Gallus gallus TBP (TATA-box-binding protein)

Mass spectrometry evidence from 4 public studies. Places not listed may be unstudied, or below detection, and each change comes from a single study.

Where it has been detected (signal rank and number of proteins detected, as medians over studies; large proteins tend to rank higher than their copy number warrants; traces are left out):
* chondrogenic micromass culture | rank 2900 of 5900 (1 study)
* DT40 cells | rank 2500 of 4100 (1 study)
* midbrain | rank 3200 of 5800 (1 study)
* bursa of Fabricius (Gallus gallus with Reticuloendotheliosis virus) | rank 3500 of 5600 (1 study)